MQM1.5 At5g23680, Arabidopsis thaliana

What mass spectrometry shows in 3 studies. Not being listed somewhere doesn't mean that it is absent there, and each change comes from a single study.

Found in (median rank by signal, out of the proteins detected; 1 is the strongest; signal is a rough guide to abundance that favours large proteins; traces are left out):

• seedling — rank 3400 of 6800 (1 study)
• seed — rank 5000 of 7800 (1 study)
• whole plant — rank 6200 of 10000 (1 study)